**KIAA1211 (Capping protein inhibiting regulator of actin dynamics) in Homo sapiens**

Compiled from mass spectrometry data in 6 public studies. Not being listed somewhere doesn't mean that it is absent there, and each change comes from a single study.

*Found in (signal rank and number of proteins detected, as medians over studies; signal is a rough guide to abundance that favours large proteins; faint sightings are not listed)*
* NALM-6 cells — no. 3000 of 8100 (1 study)
* K562 cells — no. 5600 of 8100 (1 study)

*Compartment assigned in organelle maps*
* nucleus — NCI-H1975 cells, NCI-H2009 cells, NCI-H727 cells
* actin cytoskeleton — HEK293 cells

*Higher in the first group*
* human Ff-I01 iPSCs differentiated into hepatocyte-like cells in 2D culture | day 9 of differentiation vs day 0 iPSCs | 1.6× (n=3)
* human Ff-I01 iPSCs differentiated into hepatocyte-like cells in 2D culture | day 11 of differentiation vs day 0 iPSCs | 1.7× (n=3)
* human Ff-I01 iPSCs differentiated into hepatocyte-like cells in 2D culture | day 13 of differentiation vs day 0 iPSCs | 1.8× (n=3)
* human Ff-I01 iPSCs differentiated into hepatocyte-like cells in 2D culture | day 17 of differentiation vs day 0 iPSCs | 1.6× (n=2)

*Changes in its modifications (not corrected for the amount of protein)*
* S913 phosphorylation (F5H1N7): human RPE-1 retinal pigment epithelial cells | DYRK1A(WT)-SFB overexpression vs parental | 1.7× lower (n=4)
* T964 phosphorylation (F5H1N7): human HCT116 cells | Salmonella infection (30 min) vs uninfected | 2.1× lower (n=3)
* T964 phosphorylation (F5H1N7): human HCT116 cells | Salmonella infection (2 h) vs uninfected | 2.8× lower (n=3)